Title: Calcium binding protein 39 (CAB39) in Chlorocebus sabaeus

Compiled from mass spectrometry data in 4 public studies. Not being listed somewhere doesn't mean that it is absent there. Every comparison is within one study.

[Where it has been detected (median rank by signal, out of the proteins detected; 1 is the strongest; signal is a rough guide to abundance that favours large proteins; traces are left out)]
- Vero E6 cells — rank 950 of 5100 (2 studies, 280 to 1600)
- COS-7 cells — rank 1300 of 7900 (1 study)
- Vero E6 cells (Chlorocebus sabaeus with Severe acute respiratory syndrome coronavirus 2) — rank 1100 of 4400 (3 studies, 290 to 2700)